## Rattus norvegicus Clec2l C-type lectin domain family 2 member L

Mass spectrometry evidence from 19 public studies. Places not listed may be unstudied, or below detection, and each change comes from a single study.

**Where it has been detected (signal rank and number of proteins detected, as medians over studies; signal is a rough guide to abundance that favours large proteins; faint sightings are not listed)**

  brain	#1500 of 3900 (3 studies, 1400 to 2100)
  spinal cord	#1800 of 5500 (4 studies, 1200 to 2300)
  frontal cortex	#1900 of 4800 (1 study)
  trigeminal ganglion	#2000 of 4800 (1 study)
  hippocampus	#2100 of 4800 (7 studies, 1900 to 5400)
  medial prefrontal cortex	#2500 of 4500 (1 study)
  neocortex	#2100 of 3300 (1 study)
  nucleus accumbens	#4000 of 5900 (2 studies, 2900 to 5000)

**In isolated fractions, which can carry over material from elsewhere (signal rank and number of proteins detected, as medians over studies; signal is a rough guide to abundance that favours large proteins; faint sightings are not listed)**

  brain, synaptic vesicles	#340 of 3200 (1 study)

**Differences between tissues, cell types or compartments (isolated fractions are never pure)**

  Rattus norvegicus brain | synaptic vesicle fraction vs synaptosome fraction | 6.3x higher (n=3)
  Rattus norvegicus | liver vs brain | quantified only in brain (n=8, technical repeats)